**Protein changes in Streptomyces coelicolor M145 mycelium across phosphate depletion in batch culture (41 h vs 29 h)**

S. coelicolor M145 was grown in batch fermenters on glucose and glutamate, where phosphate is exhausted about 35 h after inoculation. Phosphate limitation is a classic trigger of the switch from growth to antibiotic production in streptomycetes and is sensed through the PhoR–PhoP two-component system. Mycelium at 41 h, after depletion, is compared with mycelium at 29 h, before it.

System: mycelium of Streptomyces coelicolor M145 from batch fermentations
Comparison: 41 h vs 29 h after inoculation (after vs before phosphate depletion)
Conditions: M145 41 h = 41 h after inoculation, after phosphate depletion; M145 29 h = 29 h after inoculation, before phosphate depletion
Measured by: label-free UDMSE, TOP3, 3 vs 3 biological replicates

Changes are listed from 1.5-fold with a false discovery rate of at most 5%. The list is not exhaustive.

Of 1764 proteins compared, 167 were higher and 93 lower in “M145 41 h” than in “M145 29 h”.

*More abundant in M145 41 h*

| id | protein | fold |
| --- | --- | --- |
| sihF | Integration host factor | 33-fold |
| pstB | Phosphate import ATP-binding protein PstB | 22-fold |
| SCO3290 | CD-NTase-associated protein 12/Pycsar effector protein TIR domain-containing protein | 19-fold |
| SCO3790 | PhoX family protein | 14-fold |
| SCO1773 | putative L-alanine dehydrogenase | 13-fold |
| SCO4228 | putative phosphate transport system regulator | 12-fold |
| SCO4141 | phosphate ABC transport system permease protein | 11-fold |
| SCO4651 | Putative lipoprotein SCO4651 | 9.7-fold |
| SCO0736 | putative secreted protein | 9.1-fold |
| pckG | Phosphoenolpyruvate carboxykinase [GTP] | 8-fold |
| hisH | Imidazole glycerol phosphate synthase subunit HisH | 7.9-fold |
| SCO2494 | putative pyruvate phosphate dikinase | 7.7-fold |
| SCO2286 | putative alkaline phosphatase | 7.7-fold |
| SCO3548 | putative anti-sigma factor | 7-fold |
| SCO0617 | Probable phosphoketolase | 7-fold |
| glpK2 | Glycerol kinase 2 | 7-fold |
| SCO0392 | putative methyltransferase | 6.1-fold |
| SCO1906 | putative secreted protein | 5.4-fold |
| SCO4884 | putative lipoprotein | 5-fold |
| SCO0395 | putative epimerase/dehydratase | 4.7-fold |
| SCO3289 | putative large membrane protein | 4.5-fold |
| SCO4401 | putative lipoprotein | 4.5-fold |
| SCO1337 | putative oxidoreductase | 4.5-fold |
| SCO5140 | Cytokinin riboside 5'-monophosphate phosphoribohydrolase | 4.2-fold |
| SCO7511 | glyceraldehyde 3-phosphate dehydrogenase | 4-fold |
| obg | GTPase Obg | 4-fold |
| SCO5444 | putative glycogen phosphorylase | 3.8-fold |
| vdh | Valine dehydrogenase | 3.8-fold |
| SCO3401 | putative hydroxymethyldihydropteridine pyrophosphokinase | 3.7-fold |
| dcd | dCTP deaminase, dUMP-forming | 3.7-fold |
| SCO5783 | RCK C-terminal domain-containing protein | 3.7-fold |
| SCO3342 | putative glycine-rich secreted protein | 3.6-fold |
| SCO4230 | putative response regulator | 3.5-fold |
| bfr | Bacterioferritin | 3.5-fold |
| SCO1366 | Transcription regulator PadR N-terminal domain-containing protein | 3.5-fold |
| SCO2182 | putative gntR-family transcriptional regulator | 3.4-fold |
| SCO5896 | phosphoenolpyruvate-utilizing enzyme | 3.4-fold |
| SCO6749 | Histidine kinase/HSP90-like ATPase domain-containing protein | 3.4-fold |
| SCO0382 | UDP-glucose/GDP-mannose family dehydrogenase (putative secreted protein) | 3.4-fold |
| SCO1463 | putative transcriptional regulator | 3.3-fold |
| SCO2878 | Uncharacterized protein | 3.1-fold |
| SCO5747 | putative regulatory protein | 3.1-fold |
| SCO5028 | putative ATP-binding protein | 3.1-fold |
| SCO1059 | putative beta-glucosidase | 3.1-fold |
| pafA | Pup--protein ligase | 3-fold |
| prcB | Proteasome subunit beta | 2.9-fold |
| kdpB | Potassium-transporting ATPase ATP-binding subunit | 2.9-fold |
| SCO5569 | Cell division initiation protein | 2.9-fold |
| SCO4580 | putative fumarylacetoacetase | 2.9-fold |
| SCO0198 | UspA domain-containing protein | 2.7-fold |
| SCO2191 | putative oxidoreductase | 2.7-fold |
| arc | Proteasome-associated ATPase | 2.6-fold |
| SCO6076 | putative dipeptidase | 2.5-fold |
| SCO5249 | putative nucleotide-binding protein | 2.5-fold |
| SCO1836 | putative stress-like protein | 2.5-fold |
| SCO0608 | putative regulatory protein | 2.4-fold |
| SCO2999 | Uncharacterized protein | 2.4-fold |
| SCO4198 | putative DNA-binding protein | 2.4-fold |
| SCO0186 | putative phytoene dehydrogenase (phytoene desaturase) (putative secreted protein) | 2.3-fold |
| SCO4092 | ATP-dependent helicase | 2.3-fold |
| SCO1839 | putative transcriptional regulator | 2.3-fold |
| SCO5136 | putative aminotransferase | 2.2-fold |
| SCO4895 | putative ECF sigma factor | 2.2-fold |
| SCO4758 | Methyltransferase domain-containing protein | 2.2-fold |
| SCO4584 | putative membrane protein | 2.2-fold |
| SCO1952 | Nucleotide-binding protein SCO1952 | 2.2-fold |
| SCO3614 | putative aspartate-semialdehyde dehydrogenase | 2.2-fold |
| SCO5605 | Uncharacterized protein | 2.1-fold |
| SCO0208 | pyruvate phosphate dikinase | 2.1-fold |
| SCO7647 | putative calcium binding protein | 2.1-fold |
| SCO6797 | putative ATP/GTP binding protein. | 2.1-fold |
| SCO5798 | putative secreted protein | 2.1-fold |
| SCO2371 | pyruvate dehydrogenase E1 component | 2.1-fold |
| prcA | Proteasome subunit alpha | 2-fold |
| SCO1775 | Nudix hydrolase domain-containing protein | 2-fold |
| SCO3346 | putative transcriptional regulator | 2-fold |
| SCO4689 | Cupin type-2 domain-containing protein | 2-fold |
| SCO2900 | putative membrane protein. | 2-fold |
| SCO2120 | putative two-component system regulator | 2-fold |
| SCO3958 | ABC transporter ATP-binding protein | 1.9-fold |
| SCO0197 | Pyridoxamine 5'-phosphate oxidase family protein | 1.9-fold |
| SCO2168 | PspA/IM30 family protein | 1.9-fold |
| SCO4677 | putative regulatory protein | 1.8-fold |
| SCO5806 | TerD domain-containing protein | 1.8-fold |
| clpX | ATP-dependent Clp protease ATP-binding subunit ClpX | 1.8-fold |
| SCO1755 | Transferase | 1.8-fold |
| SCO1796 | putative secreted protein | 1.8-fold |
| SCO4471 | putative secreted protein | 1.8-fold |
| SCO4675 | Rpn family recombination-promoting nuclease/putative transposase | 1.8-fold |
| SCO4199 | Heparin-binding hemagglutinin | 1.8-fold |
| SCO3607 | putative secreted protein | 1.7-fold |
| SCO2367 | TerD domain-containing protein | 1.7-fold |
| SCO0179 | putative zinc-containing dehydrogenase | 1.7-fold |
| SCO3077 | putative cystathionine beta-synthase | 1.7-fold |
| SCO1626 | putative cytochrome P450 | 1.7-fold |
| SCO3610 | putative peptide hydrolase | 1.7-fold |
| SCO5047 | Fructose-1,6-bisphosphatase | 1.6-fold |
| ahcY | Adenosylhomocysteinase | 1.6-fold |
| SCO1965 | putative export associated protein | 1.6-fold |
| SCO4352 | putative oxidoreductase | 1.6-fold |
| SCO0682 | Uncharacterized protein | 1.5-fold |
| SCO6041 | putative protoporphyrinogen oxidase | 1.5-fold |

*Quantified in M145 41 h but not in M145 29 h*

| gene or accession | description | replicates detected |
| --- | --- | --- |
| SCO4881 | putative polysaccharide biosynthesis related protein | 3/3 |
| SCO4272 | putative mutT-like protein | 3/3 |
| SCO1196 | putative secreted protein | 3/3 |
| SCO3288 | putative integral membrane protein | 3/3 |
| SCO0398 | putative glycosyl transferase | 3/3 |
| SCO3328 | Helix-turn-helix domain-containing protein | 3/3 |
| SCO4452 | putative RNA polymerase sigma factor | 3/3 |
| SCO3771 | putative secreted penicillin binding protein | 3/3 |
| SCO2726 | methylmalonic acid semialdehyde dehydrogenase | 3/3 |
| SCO6964 | Endonuclease | 3/3 |
| SCO5406 | AIM24 family protein | 3/3 |
| SCO5141 | dihydropteroate synthase | 3/3 |
| glnE | Bifunctional glutamine synthetase adenylyltransferase/adenylyl-removing enzyme | 3/3 |
| SCO4146 | putative ECF subfamily sigma factor | 3/3 |
| SCO5534 | putative secreted lyase | 3/3 |
| SCO5746 | DegT/DnrJ/EryC1/StrS aminotransferase | 3/3 |
| redW | L-prolyl-[peptidyl-carrier protein] dehydrogenase | 3/3 |
| SCO3639 | putative two-component system sensor kinase | 3/3 |
| SCO2281 | putative two-component system response- regulator | 3/3 |
| SCO1289 | putative gntR-family regulatory protein | 3/3 |
| sapA | Spore-associated protein A | 3/3 |
| SCO5880 | RedY protein | 3/3 |
| SCO4877 | Uncharacterized protein | 3/3 |
| SCO0287 | putative regulatory protein | 3/3 |
| SCO2362 | Phosphoribosyltransferase | 3/3 |
| SCO7770 | Tetratricopeptide repeat protein | 3/3 |
| SCO5683 | putative two-component system sensor kinase | 3/3 |
| SCO2641 | putative resistance protein | 3/3 |
| SCO3243 | putative myo-inositol phosphate synthase | 3/3 |
| SCO0393 | putative transferase | 3/3 |
| SCO1699 | putative transcriptional regulator | 3/3 |
| redM | L-proline--[L-prolyl-carrier protein] ligase | 3/3 |
| SCO3215 | Methyltransferase type 11 domain-containing protein | 3/3 |
| SCO3248 | putative 3-oxoacyl-[acyl carrier protein] synthase II | 3/3 |
| SCO4055 | putative alcohol dehydrogenase | 3/3 |
| SCO5738 | Uncharacterized zinc protease SCO5738 | 3/3 |
| SCO5898 | probable membrane protein | 3/3 |
| SCO3834 | putative 3-Hydroxyacyl-CoA dehydrogenase | 3/3 |
| SCO6741 | putative oxidoreductase | 3/3 |
| fabH3 | Beta-ketoacyl-[acyl-carrier-protein] synthase III 3 | 3/3 |
| SCO3326 | putative epimerase | 3/3 |
| SCO0848 | putative oxidoreductase. | 3/3 |
| SCO4986 | putative D-aminoacylase | 3/3 |
| SCO4777 | protein serine/threonine kinase | 3/3 |
| SCO6405 | putative DNA recombinase | 3/3 |
| SCO2813 | Bacterial bifunctional deaminase-reductase C-terminal domain-containing protein | 3/3 |
| SCO3217 | putative transcriptional regulator | 3/3 |
| SCO0396 | DUF4910 domain-containing protein | 3/3 |
| SCO7304 | FAD-dependent oxidoreductase 2 FAD-binding domain-containing protein | 3/3 |
| SCO2491 | putative oxidoreductase | 3/3 |
| SCO4428 | putative secreted protein | 3/3 |
| SCO2463 | putative ABC transporter | 3/3 |
| SCO5941 | aminotransferase | 3/3 |
| SCO6145 | Polymerase/histidinol phosphatase N-terminal domain-containing protein | 3/3 |
| SCO3782 | putative regulatory protein | 3/3 |
| SCO2403 | U32 family peptidase | 3/3 |
| SCO0940 | putative marR-family regulatory protein | 3/3 |
| SCO0526 | possible oxidoreductase | 3/3 |
| SCO0907 | putative dehydrogenase | 3/3 |
| SCO3875 | UPF0232 protein SCO3875 | 3/3 |
| SCO0605 | putative araC-family transcriptional regulator | 3/3 |
| SCO5462 | N-acetyltransferase domain-containing protein | 3/3 |
| SCO6449 | putative dehydrogenase | 3/3 |
| SCO4875 | putative sugar transferase | 3/3 |
| SCO0427 | putative hydrolase | 3/3 |

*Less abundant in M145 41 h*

| gene or accession | protein name | fold |
| --- | --- | --- |
| SCO7563 | putative ABC transporter solute binding lipoprotein | 39-fold |
| SCO2125 | Endonuclease/exonuclease/phosphatase domain-containing protein | 25-fold |
| SCO1777 | Trehalase | 22-fold |
| SCO1790 | Tetratricopeptide repeat protein | 17-fold |
| SCO2893 | DUF1707 domain-containing protein | 12-fold |
| SCO5843 | Phosphodiesterase | 9.9-fold |
| whiA | Probable cell division protein WhiA | 8.7-fold |
| SCO4297 | putative oxidoreduxtase | 6.8-fold |
| SCO7586 | putative oxidoreductase | 5.8-fold |
| SCO2210 | glutamine synthetase | 5.8-fold |
| SCO1091 | putative acetyltransferase | 5.6-fold |
| SCO2026 | putative glutamate synthase large subunit | 5.5-fold |
| pfkA3 | ATP-dependent 6-phosphofructokinase 3 | 5-fold |
| SCO1873 | putative acetyltransferase | 4.8-fold |
| SCO5834 | putative membrane protein | 4.7-fold |
| SCO4587 | NADPH-dependent FMN reductase-like domain-containing protein | 4.6-fold |
| SCO2883 | putative cytochrome P450. | 4.3-fold |
| SCO5389 | Uncharacterized protein | 4.2-fold |
| SCO5601 | DUF2469 domain-containing protein | 4.2-fold |
| ectB | Diaminobutyrate--2-oxoglutarate transaminase | 4-fold |
| SCO7632 | GlcNAc-PI de-N-acetylase | 4-fold |
| SCO1086 | Transglutaminase-like domain-containing protein | 3.9-fold |
| SCO5329 | DUF262 domain-containing protein | 3.8-fold |
| SCO5032 | alkyl hydroperoxide reductase | 3.7-fold |
| hemA | Glutamyl-tRNA reductase | 3.3-fold |
| argG | Argininosuccinate synthase | 3.1-fold |
| SCO7466 | putative ATP/GTP-binding protein | 3-fold |
| SCO4403 | putative formyltetrahydrofolate deformylase (fragment) | 3-fold |
| SCO2386 | PucR family transcriptional regulator | 2.9-fold |
| SCO6217 | Uncharacterized protein | 2.9-fold |
| SCO6273 | putative type I polyketide synthase | 2.8-fold |
| bioB | Biotin synthase | 2.8-fold |
| SCO4534 | putative membrane protein | 2.8-fold |
| SCO4339 | putative reductase | 2.8-fold |
| SCO5998 | putative UDP-N-acetylglucosamine transferase | 2.8-fold |
| SCO1858 | Sirohydrochlorin chelatase | 2.8-fold |
| SCO2164 | putative integral membrane efflux protein | 2.7-fold |
| secF | Protein translocase subunit SecF | 2.7-fold |
| SCO3808 | Maleylpyruvate isomerase family mycothiol-dependent enzyme | 2.6-fold |
| SCO6272 | putative secreted FAD-binding protein | 2.6-fold |
| SCO1262 | putative gntR-family transcriptional regulator | 2.6-fold |
| SCO3298 | putative oxidoreductase | 2.5-fold |
| SCO5390 | putative alkanal monooxygenase (luciferase) | 2.5-fold |
| SCO4631 | HNH nuclease domain-containing protein | 2.5-fold |
| SCO5584 | nitrogen regulatory protein P-II | 2.4-fold |
| dxs2 | 1-deoxy-D-xylulose-5-phosphate synthase 2 | 2.4-fold |
| SCO6225 | putative secreted protein | 2.4-fold |
| SCO0203 | putative two-component sensor | 2.4-fold |
| SCO7464 | hypothetical protein | 2.4-fold |
| SCO1849 | cobalamin biosynthesis protein. | 2.4-fold |
| SCO2853 | HTH hxlR-type domain-containing protein | 2.3-fold |
| SCO7767 | putative DNA-binding protein | 2.2-fold |
| SCO2593 | Uncharacterized protein | 2.2-fold |
| SCO1222 | Amidinotransferase | 2.2-fold |
| SCO2594 | Exopolysaccharide phosphotransferase SCO2594 | 2.2-fold |
| SCO0888 | putative secreted protein | 2.2-fold |
| SCO0498 | putative peptide monooxygenase | 2.2-fold |
| argF | Ornithine carbamoyltransferase | 2.1-fold |
| SCO3060 | phosphoribosylaminoimidazole carboxylase ATPase subunit PurK | 2-fold |
| SCO6097 | sulfate adenylyltransferase subunit 1 | 2-fold |
| trxA | Thioredoxin 1 | 2-fold |
| SCO4739 | putative lipoprotein | 2-fold |
| mqnD | 1,4-dihydroxy-6-naphtoate synthase | 2-fold |
| SCO2067 | putative membrane protein | 1.9-fold |
| SCO0681 | putative ferredoxin/ferredoxin-NADP reductase (putative secreted protein) | 1.9-fold |
| SCO6095 | putative ABC transporter ATP-binding protein | 1.9-fold |
| SCO1701 | putative acyl-CoA dehydrogenase | 1.9-fold |
| SCO2816 | Luciferase-like domain-containing protein | 1.8-fold |
| ectD | Ectoine dioxygenase | 1.8-fold |
| lig | Probable DNA ligase | 1.8-fold |
| leuA | 2-isopropylmalate synthase | 1.8-fold |
| SCO1925 | Fe-S cluster assembly protein SufB | 1.7-fold |
| SCO2592 | Exopolysaccharide phosphotransferase SCO2592 | 1.7-fold |
| SCO2183 | putative pyruvate dehydrogenase E1 component | 1.6-fold |
| SCO4921 | putative acyl-CoA carboxylase complex A subunit | 1.6-fold |
| SCO6349 | putative transcriptional regulator | 1.6-fold |
| msiK | Diacetylchitobiose uptake system ATP-binding protein MsiK | 1.5-fold |
| SCO6278 | putative integral membrane transport protein | 1.5-fold |
| leuD | 3-isopropylmalate dehydratase small subunit | 1.5-fold |
| tal1 | Transaldolase 1 | 1.5-fold |
| SCO5535 | putative carboxyl transferase | 1.5-fold |

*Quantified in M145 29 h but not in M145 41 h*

| gene or accession | description | replicates detected |
| --- | --- | --- |
| SCO6422 | putative two-component system regulatory protein | 3/3 |
| SCO5022 | putative lipoprotein | 3/3 |
| SCO3606 | putative regulator | 3/3 |
| SCO3067 | putative anti anti sigma factor | 3/3 |
| SCO0249 | putative monooxygenase | 3/3 |
| SCO2397 | putative oxidoreductase | 3/3 |
| SCO3351 | putative DNA repair protein | 3/3 |
| SCO7353 | thioredoxin-dependent peroxiredoxin | 3/3 |
| SCO5288 | Protein phosphatase 2C domain-containing protein | 3/3 |
| SCO5409 | putative membrane protein | 3/3 |
| SCO1869 | DSBA-like thioredoxin domain-containing protein | 3/3 |
| SCO1785 | putative iron-siderophore uptake system ATP- binding component | 3/3 |

The rise is dominated by the PhoP-controlled phosphate-starvation response: the Pst phosphate transporter components PstB and SCO4141, the regulator SCO4228, the PhoX protein SCO3790 and the alkaline phosphatase SCO2286. Gluconeogenic enzymes such as phosphoenolpyruvate carboxykinase and pyruvate phosphate dikinase SCO2494 also increase, while the glutamine synthetase SCO2210 falls several-fold.